**Diacylglycerol species in blood plasma of rats on a normal diet**

Plasma from rats fed a standard diet for three weeks was collected by cardiac puncture. A targeted LC-MS/MS panel measured seven diacylglycerols, the glycerol-backbone lipids that carry two fatty acids and act as intermediates in triglyceride and phospholipid synthesis and as signalling molecules. They served as the untreated reference in a study of sugars and artificial sweeteners.

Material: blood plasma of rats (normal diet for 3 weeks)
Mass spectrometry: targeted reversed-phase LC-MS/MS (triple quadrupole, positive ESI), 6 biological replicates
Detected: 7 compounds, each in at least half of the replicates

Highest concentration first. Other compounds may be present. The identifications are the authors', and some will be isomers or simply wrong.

DG 16:0_18:2; DG 18:2_18:2; DG 16:0_18:1; DG 18:1_18:1; DG 16:0_16:0; DG 18:0_18:2; DG 18:0_18:1.

Among the seven diacylglycerols measured, linoleate-containing species lead, with DG 16:0_18:2 and DG 18:2_18:2 ahead of the others, which fits the linoleate-rich fat of standard rodent chow.